Title: Mus musculus N-alpha-acetyltransferase 25, NatB auxiliary subunit (Naa25) (entries 1 to 156 of 313)

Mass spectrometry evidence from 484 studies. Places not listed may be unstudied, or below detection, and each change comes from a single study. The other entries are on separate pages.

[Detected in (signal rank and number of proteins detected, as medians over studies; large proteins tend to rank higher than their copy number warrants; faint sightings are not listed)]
• N9 microglia; no. 100 of 6300 (1 study)
• NSC-34 cells; no. 220 of 6300 (1 study)
• cortical astrocytes; no. 560 of 6500 (1 study)
• LLC cells; no. 680 of 5500 (1 study)
• dentate gyrus granule cell layer; no. 650 of 3700 (1 study)
• activated CD4+ T cells; no. 720 of 4600 (2 studies, 560 to 880)
• E0771 cells; no. 880 of 6000 (1 study)
• lymph node T cells; no. 970 of 7000 (1 study)
• LM3 cells; no. 890 of 5800 (1 study)
• B16-F10 cells; no. 1000 of 7400 (1 study)
• hippocampal CA pyramidal cell layer; no. 780 of 3800 (1 study)
• somites; no. 1200 of 7500 (1 study)
• embryo head; no. 1200 of 7400 (1 study)
• immortalized macrophages; no. 1000 of 4900 (1 study)
• B16 cells; no. 1100 of 5600 (1 study)
• activated B cells; no. 1300 of 7800 (2 studies, 1100 to 1400)
• anterior presomitic mesoderm; no. 1300 of 7500 (1 study)
• MH22a cells; no. 1200 of 6300 (1 study)
• diaphragm; no. 1200 of 6100 (1 study)
• IMG microglial cells; no. 1400 of 7700 (2 studies, 1200 to 1500)
• gastruloids; no. 1100 of 5000 (1 study)
• pericytes; no. 1100 of 5000 (1 study)
• iKras PDAC cells; no. 1100 of 5100 (1 study)
• head; no. 1200 of 5800 (1 study)
• NIH-3T3 cells; no. 1100 of 4600 (6 studies, 130 to 1500)
• fibroblasts; no. 1300 of 6400 (2 studies, 1100 to 1500)
• Hepa 1-6 cells; no. 1500 of 7800 (1 study)
• posterior presomitic mesoderm; no. 1400 of 7400 (1 study)
• CLU177 cells; no. 1100 of 4100 (1 study)
• blood progenitor cells; no. 1500 of 8300 (1 study)
• embryonic stem cells; no. 1200 of 5000 (25 studies, middle half 910 to 1400)
• podocytes; no. 1500 of 7400 (1 study)
• BMA3.1A7 cells; no. 1300 of 5500 (1 study)
• embryo; no. 1300 of 5700 (1 study)
• C2C12 cells; no. 1400 of 6100 (2 studies, 1300 to 1500)
• dorsal root ganglion; no. 1600 of 7900 (3 studies, 1300 to 2000)
• Pfa1 cells; no. 1200 of 4100 (1 study)
• neocortex; no. 1300 of 5100 (1 study)
• KPK cells; no. 1100 of 3700 (1 study)
• Th2 cells; no. 1600 of 7200 (2 studies, 1400 to 1800)
• kidney medullary cells; no. 1200 of 4200 (1 study)
• cortical neurons (Mus musculus with West Nile virus); no. 1300 of 4800 (1 study)
• Neuro-2a cells; no. 1600 of 6900 (3 studies, 580 to 1900)
• neuroblastoma tumor; no. 1700 of 8200 (2 studies, 1600 to 1900)
• spinal cord stem cell cultures; no. 1300 of 4900 (1 study)
• CD8+ T cells; no. 1600 of 6600 (13 studies, middle half 1300 to 1900)
• spinal cord macrophages; no. 1800 of 8400 (1 study)
• MPC3 cells; no. 990 of 2500 (1 study)
• cytotoxic T cells; no. 1600 of 6600 (5 studies, 1300 to 2100)
• muscle stem cells; no. 1700 of 6900 (1 study)
• heart left ventricle; no. 1500 of 5100 (2 studies, 1300 to 1600)
• tenocytes; no. 1600 of 6200 (1 study)
• cortical cultures (Mus musculus with Human alphaherpesvirus 1); no. 1300 of 4100 (1 study)
• KP-1 cells; no. 1300 of 3600 (1 study)
• Ba/F3 cells; no. 1500 of 4900 (3 studies, 1300 to 1800)
• bEnd.3 cells; no. 1500 of 5300 (2 studies, 1400 to 1700)
• ML-1 cells; no. 1800 of 7000 (1 study)
• embryonic fibroblasts; no. 1700 of 6400 (21 studies, middle half 1200 to 2100)
• immortalized bone marrow-derived macrophages; no. 1500 of 5100 (3 studies, 1100 to 1800)
• BV-2 cells; no. 1700 of 6000 (5 studies, 1300 to 2100)
• RAW264.7 cells; no. 1600 of 5300 (3 studies, 1100 to 1700)
• neural progenitor cells; no. 1500 of 4600 (2 studies, 1400 to 1500)
• Pfa1 embryonic fibroblasts; no. 960 of 1900 (1 study)
• mIMCD-3 cells; no. 1600 of 5100 (2 studies, 1400 to 1700)
• round spermatids; no. 1700 of 6100 (2 studies, 1100 to 2400)
• forebrain excitatory neurons; no. 1500 of 4700 (1 study)
• small cell lung cancer cells; no. 1700 of 5700 (1 study)
• paw skin; no. 1900 of 6900 (2 studies, 1700 to 2000)
• cardiac outflow tract; no. 1800 of 6200 (1 study)
• pluripotent stem cells; no. 1900 of 7000 (1 study)
• pancreas; no. 2000 of 7400 (2 studies, 1200 to 2800)
• glomeruli; no. 2300 of 9700 (1 study)
• retinal progenitor cells; no. 1600 of 4700 (1 study)
• cortical cultures; no. 1500 of 4200 (1 study)
• muscle satellite cells; no. 1200 of 2700 (1 study)
• naive CD4+ T cells; no. 1500 of 4200 (2 studies)
• midbrain; no. 1700 of 5100 (1 study)
• activated splenocytes; no. 1700 of 5000 (1 study)
• osteoclasts; no. 1400 of 3400 (1 study)
• lens fiber cells; no. 1100 of 2300 (1 study)
• liver sinusoidal endothelial cells; no. 1900 of 6500 (1 study)
• kidney glomerulus; no. 2300 of 8800 (1 study)
• bone marrow-derived macrophages; no. 1900 of 6100 (9 studies, middle half 1300 to 2300)
• spinal cord neural stem cells; no. 1800 of 5400 (1 study)
• brainstem; no. 1400 of 3300 (1 study)
• preosteoclasts; no. 1900 of 5600 (1 study)
• thalamus; no. 2300 of 8800 (1 study)
• NCU10K cells; no. 1500 of 3600 (1 study)
• MutuDC cells; no. 2000 of 6400 (1 study)
• lung fibroblasts; no. 2200 of 7100 (1 study)
• leukemia stem cells; no. 2000 of 6100 (2 studies, 1800 to 2200)
• calvaria; no. 1700 of 4600 (1 study)
• pancreatic islets; no. 2200 of 7200 (4 studies, 1300 to 3800)
• spermatocytes; no. 2200 of 7000 (1 study)
• AML cells; no. 2000 of 5600 (1 study)
• AML12 cells; no. 1700 of 4100 (3 studies, 1600 to 2000)
• skin fibroblasts; no. 1900 of 5400 (1 study)
• lymph node fibroblastic reticular cells; no. 1400 of 2800 (1 study)
• T cells; no. 2200 of 6800 (2 studies, 1800 to 2600)
• CT26 cells; no. 1200 of 2100 (1 study)
• testis; no. 2100 of 5900 (7 studies, 1100 to 3000)
• ileum; no. 2100 of 6100 (1 study)
• C2C12 myoblasts; no. 1100 of 1700 (1 study)
• T-cell blasts; no. 1800 of 4100 (1 study)
• lung tumor-derived cells; no. 1200 of 1800 (1 study)
• B cells; no. 2300 of 6800 (2 studies, 1500 to 3000)
• MEF cells; no. 2000 of 5100 (1 study)
• spleen; no. 2500 of 7800 (8 studies, middle half 2400 to 2800)
• reticulocytes; no. 1200 of 2000 (1 study)
• distal colon; no. 2200 of 6000 (1 study)
• gastric epithelial cells; no. 1900 of 4400 (1 study)
• Th17 cells; no. 1900 of 4600 (2 studies, 1700 to 2100)
• embryonic cerebral cortex; no. 2200 of 6200 (2 studies, 1500 to 2900)
• neural stem cells; no. 1800 of 4000 (3 studies, 1600 to 2500)
• thymus; no. 2500 of 7900 (2 studies, 2400 to 2600)
• colon; no. 2500 of 7500 (5 studies, 1100 to 3000)
• proximal colon; no. 2200 of 5900 (1 study)
• cecum; no. 1900 of 4200 (1 study)
• lens; no. 1600 of 3100 (2 studies)
• Hoxb8 progenitor cells; no. 2000 of 4800 (1 study)
• quadriceps muscle; no. 1900 of 4200 (2 studies, 1800 to 2000)
• striatum; no. 2300 of 6500 (5 studies, 1600 to 3900)
• hepatoma cells; no. 2700 of 8600 (1 study)
• soleus muscle; no. 2100 of 4900 (4 studies, 730 to 2500)
• adipose tissue; no. 2400 of 6500 (1 study)
• J774A.1 cells; no. 2300 of 5900 (1 study)
• pancreatic cancer organoids; no. 2100 of 5100 (1 study)
• mini-oocytes; no. 2400 of 6000 (1 study)
• blood myeloid cells; no. 2400 of 6000 (1 study)
• alveolar macrophages; no. 1900 of 4000 (1 study)
• lung adenocarcinoma cells; no. 2300 of 5500 (1 study)
• heart; no. 2100 of 4900 (12 studies, middle half 1800 to 2500)
• lung tumor; no. 2200 of 5000 (2 studies, 1700 to 2600)
• cardiomyocytes; no. 2300 of 5800 (2 studies)
• colon (Mus musculus with Citrobacter rodentium); no. 2100 of 4700 (1 study)
• colon epithelial cells; no. 2400 of 5800 (4 studies, 780 to 4100)
• pre-B cells; no. 1700 of 3100 (1 study)
• brain; no. 2400 of 6000 (26 studies, middle half 2200 to 3100)
• gastrocnemius muscle; no. 1900 of 3800 (4 studies, 1300 to 2300)
• bone marrow; no. 2800 of 7600 (2 studies, 2100 to 3500)
• cultured microglia; no. 2700 of 7000 (1 study)
• blastocyst; no. 2100 of 4400 (3 studies, 2100 to 3100)
• primary myoblasts; no. 2300 of 5000 (2 studies, 2200 to 2400)
• granulosa cells; no. 1900 of 3200 (1 study)
• skeletal muscle; no. 2000 of 3800 (8 studies, middle half 1800 to 2400)
• nucleus accumbens; no. 2400 of 5400 (1 study)
• mammary tumor cells; no. 1700 of 2700 (1 study)
• stomach; no. 2900 of 7700 (3 studies, 2900 to 3500)
• MIN6 cells; no. 3100 of 8300 (1 study)
• back skin; no. 2000 of 3600 (1 study)
• oocytes; no. 2300 of 4700 (2 studies, 2200 to 2400)
• cortical neurons; no. 2600 of 5800 (6 studies, 1500 to 3100)
• hepatocytes; no. 3000 of 7700 (2 studies, 1800 to 4100)
• CGR8 cells; no. 2600 of 6000 (1 study)
• Paneth cells; no. 2300 of 4600 (1 study)
• RAW264.7 cells (Mus musculus with Streptococcus suis); no. 1800 of 2800 (1 study)